Fut11 – GDP-fucose protein O-fucosyltransferase 4, Mus musculus

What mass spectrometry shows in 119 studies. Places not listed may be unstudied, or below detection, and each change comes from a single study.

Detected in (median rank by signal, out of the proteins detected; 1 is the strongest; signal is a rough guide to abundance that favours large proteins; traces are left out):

- lung fibroblasts — #1500 of 7100 (1 study)
- late 1-cell embryo — #1400 of 5200 (2 studies)
- late 2-cell embryo — #1400 of 5200 (2 studies, 1300 to 1500)
- liver endothelial cells — #1300 of 4100 (1 study)
- MII oocytes — #1500 of 5200 (2 studies, 1300 to 1700)
- kidney glomerulus — #2200 of 8800 (1 study)
- glomeruli — #2500 of 9700 (1 study)
- GT1-7 cells — #1700 of 3700 (1 study)
- oocytes and preimplantation embryos — #1500 of 2600 (1 study)
- cerebral microvessels — #1400 of 2300 (1 study)
- glomerulus — #2500 of 6300 (3 studies, 1900 to 3200)
- cerebrospinal fluid — #1700 of 2800 (1 study)
- ovary — #2800 of 6900 (2 studies, 2700 to 2800)
- full-grown oocytes — #2100 of 3800 (2 studies, 1700 to 2400)
- oocytes — #2000 of 3600 (4 studies, 1200 to 2600)
- liver sinusoidal endothelial cells — #2700 of 6500 (1 study)
- mast cells — #2700 of 6600 (1 study)
- lymph node fibroblastic reticular cells — #1800 of 2800 (1 study)
- MIN6 cells — #3200 of 8300 (1 study)
- fibroblasts — #3100 of 7900 (1 study)
- cortex — #2900 of 6700 (1 study)
- aorta — #2300 of 4200 (2 studies, 2200 to 2500)
- skin fibroblasts — #2700 of 5400 (1 study)
- thoracic aorta — #3300 of 7900 (1 study)
- calvarial osteoblasts — #2600 of 4800 (1 study)
- subcutaneous adipose tissue — #3000 of 6200 (2 studies, 1600 to 4300)
- visceral adipose tissue — #3100 of 6300 (2 studies, 1700 to 4400)
- spinal cord stem cell cultures — #2700 of 4900 (1 study)
- skeletal muscle — #3500 of 7500 (2 studies, 2800 to 4100)
- retinal progenitor cells — #2800 of 4700 (1 study)
- brain endothelial cells — #3200 of 6400 (2 studies, 3000 to 3400)
- epididymal white adipose tissue — #3300 of 6700 (2 studies, 3200 to 3400)
- cardiomyocytes — #3000 of 5500 (1 study)
- splenic red pulp macrophages — #3300 of 6400 (1 study)
- spinal cord neural stem cells — #3000 of 5400 (1 study)
- glomerular endothelial cells — #2600 of 4000 (1 study)
- neural stem cells — #3400 of 6500 (2 studies, 2800 to 4100)
- lung tumor — #3200 of 5500 (1 study)
- embryonic fibroblasts — #3500 of 6500 (9 studies, middle half 2700 to 4100)
- pericytes — #3100 of 5000 (1 study)
- mIMCD3 cells — #3300 of 5400 (1 study)
- posterior presomitic mesoderm — #3900 of 7400 (1 study)
- femur — #3600 of 6200 (1 study)
- cortical neurons — #4000 of 7700 (2 studies, 4000 to 4100)
- hippocampus — #3900 of 7200 (2 studies, 3300 to 4500)
- cultured hippocampal neurons — #3100 of 4400 (1 study)
- calvaria — #3100 of 4600 (1 study)
- pelvis — #3700 of 6100 (1 study)
- mini-oocytes — #3700 of 6000 (1 study)
- hippocampal neurons — #4000 of 7300 (2 studies, 3900 to 4200)
- somites — #4100 of 7500 (1 study)
- lung — #4300 of 7900 (7 studies, 3400 to 4700)
- embryo head — #4100 of 7400 (1 study)
- forearm bone — #3900 of 6400 (1 study)
- gonadal adipose tissue — #3900 of 6400 (1 study)
- anterior presomitic mesoderm — #4300 of 7500 (1 study)
- retina — #4100 of 6800 (2 studies, 4000 to 4100)
- pancreatic epithelial cells — #3700 of 5400 (1 study)
- brown adipose tissue — #4100 of 6600 (2 studies, 3200 to 5100)
- spermatogonia — #4300 of 7300 (1 study)
- colon — #4800 of 8700 (2 studies, 4000 to 5600)
- subcutaneous white adipose tissue — #4000 of 6100 (3 studies, 2900 to 4500)
- neural progenitor cells — #4100 of 6300 (1 study)
- C2C12 cells — #4500 of 7200 (1 study)
- stomach — #4800 of 8000 (2 studies, 4300 to 5300)
- J774A.1 cells — #4100 of 5900 (1 study)
- peritoneal macrophages — #4400 of 6800 (1 study)
- podocytes — #4700 of 7400 (1 study)
- pancreatic islets — #5000 of 8500 (2 studies, 4500 to 5500)
- spleen — #5100 of 8300 (2 studies, 4400 to 5700)
- sciatic nerve — #4700 of 7100 (2 studies, 4500 to 4900)
- bone marrow-derived macrophages — #4900 of 7800 (1 study)
- forebrain — #5000 of 7600 (1 study)
- cerebral cortex — #5000 of 7700 (2 studies, 4400 to 5600)
- liver — #4700 of 6800 (3 studies, 2700 to 5700)
- neuroblastoma tumor — #5200 of 8200 (2 studies, 4200 to 6300)
- CD8+ T cells — #5100 of 7700 (1 study)
- dorsal root ganglion — #5700 of 8800 (2 studies, 5200 to 6100)
- primary neurons — #5900 of 9200 (1 study)
- blood progenitor cells — #5600 of 8300 (1 study)
- testis — #5800 of 8400 (3 studies, 4500 to 6800)

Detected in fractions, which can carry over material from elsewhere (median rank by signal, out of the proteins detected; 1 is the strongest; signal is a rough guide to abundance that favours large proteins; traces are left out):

- bone marrow, membranes — #1700 of 8500 (1 study)
- small intestinal epithelial cells, membranes — #1500 of 6400 (1 study)

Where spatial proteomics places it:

- endoplasmic reticulum — cortical neurons

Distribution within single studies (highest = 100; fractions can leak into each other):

- 4-cell embryo 100, late 2-cell embryo 89, late 1-cell embryo 87, MII oocytes 69, down to blastocyst 19
- fractions of neural stem cells: nucleus 100, whole 82, cytosol 41
- fractions of 4T1 cells: motile vesicles 100, 2800 g pellet 11, blebbisomes 11, small extracellular vesicles 8, down to large extracellular vesicles 7

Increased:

- kidney of mice with hepatocyte-specific Uox deletion and control mice; liver-specific Uox knockout vs control: 1.5-fold (n=6)
- Lin-negative leukemia stem cells sorted from spleens of leukemic mice; Slc6a6 (TauT) knockout vs wild type: 1.5-fold (n=5)
- liver of male C57BL/6 mice; CCl4 vs olive oil control: 1.5-fold (n=3)
- cytoplasmic fraction of livers from 3-month-old C57BL/6 mice; hepatocyte-specific Atg7 knockout vs control: 2.2-fold
- cytoplasmic fraction of livers from 3-month-old C57BL/6 mice; hepatocyte Atg7 knockout with p62 S351A vs control: 2.7-fold
- pancreas of mice; cerulein-induced acute pancreatitis vs sham: 1.8-fold (n=6)
- right ventricle of mice; Pkp2 conditional knockout vs control: 1.6-fold (n=5)
- back skin of mice; old vs young: 1.4-fold (n=4)
- in vitro polarised CD4+ T cells from spleen and lymph nodes of mice; HDAC1 knockout vs wild type, under classical Th2 polarisation: 1.5-fold (n=4)

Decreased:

- mouse oocytes and preimplantation embryos; 8-cell embryo vs 4-cell embryo: 2-fold (n=3)
- secreted proteins in concentrated culture supernatant of mouse 9091 pancreatic cancer cells; trametinib plus nintedanib (3 days) vs untreated: 5.9-fold (n=3)
- brain of C57BL/6J mice; 4 weeks vs 1 week of age: 1.9-fold (n=9)
- EpCAM+ colonic epithelial cells sorted from distal colon of C57BL/6 mice; C. rodentium-attached vs non-attached cells, wild-type infection at 6 dpi: 1.4-fold (n=3)
- mouse embryonic fibroblasts and early iPSC colonies during reprogramming with Yamanaka factors; day 3 vs day 0 of reprogramming, CYLD-deficient: 1.8-fold (n=3)
- kidney of C57BL/6J mice; 4 weeks vs 1 week of age: 2.3-fold (n=10)
- liver of male C57BL/6 mice; NPLC0393 vs no NPLC0393, both with CCl4: 1.4-fold (n=3)
- mouse MBEC4 brain microvascular endothelial cells; low arginine vs normal arginine medium, both with DMSO: 2-fold (n=3)
- mouse MBEC4 brain microvascular endothelial cells; low arginine vs normal arginine medium, both with GCN2iB: 2-fold (n=3)
- oocyte-like cells (mini-oocytes) induced in culture from mouse embryonic stem cells vs fully grown oocytes collected from ovaries of mice; 4F mini-oocytes (day 21) vs in vivo fully grown oocytes: 2.1-fold (n=3)
- oocyte-like cells (mini-oocytes) induced in culture from mouse embryonic stem cells vs fully grown oocytes collected from ovaries of mice; 8F mini-oocytes (day 21) vs in vivo fully grown oocytes: 1.5-fold (n=3)
- primary hepatocytes isolated from liver of adult male C57BL/6NTac mice and 2D-cultured vs liver of adult male C57BL/6NTac mice; 24 h 2D culture of primary hepatocytes vs whole liver: quantified only in Liver (n=8)
- RAW264.7-Dox-Cas9 mouse macrophage cells with Cas9 induced by doxycycline; LPS vs untreated, in ROSA control knockout cells: 1.7-fold (n=3)
- back skin of adult mice; imiquimod with vehicle gel vs vehicle gel only: 1.7-fold (n=6)
- subcutaneous white adipose tissue of male C57BL/6J mice; cold (5 °C) vs thermoneutral (30 °C), 3 weeks: 1.6-fold (n=5)
- visceral white adipose tissue of adult male C57BL/6 mice; high-fat diet vs control diet: 2-fold (n=6)

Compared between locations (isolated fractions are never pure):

- extracellular vesicles from mouse 4T1 breast cancer cells; MoVes vs small EVs: 14-fold higher (n=3)
- extracellular vesicles from mouse 4T1 breast cancer cells; MoVes vs large EVs: 13-fold higher (n=3)
- Mus musculus; brain capillary fraction vs whole brain lysate: 2.3-fold higher (n=4)
- mouse neural stem cells; nucleus vs cytosol: 2.4-fold higher (n=4)

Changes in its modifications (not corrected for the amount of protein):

- S60 phosphorylation (Q8BHC9): quiescent primary lung fibroblasts from mice, grown to confluence in culture; 32 °C vs 37 °C, both in 350 mOsm/l medium: 3.9-fold lower (n=2)